Title: Sus scrofa NP_001116558.1, basigin precursor

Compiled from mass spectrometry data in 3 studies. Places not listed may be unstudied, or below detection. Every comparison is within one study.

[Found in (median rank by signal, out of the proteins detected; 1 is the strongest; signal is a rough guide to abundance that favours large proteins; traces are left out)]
skeletal muscle (thigh); #410 of 1700 (1 study)
heart; #390 of 1300 (2 studies, 330 to 450)
skeletal muscle (upper arm); #440 of 1600 (1 study)
biceps femoris muscle; #460 of 910 (1 study)
skeletal muscle; #670 of 1800 (2 studies, 490 to 840)
triceps brachii muscle; #520 of 950 (1 study)
muscle satellite cells; #870 of 2700 (1 study)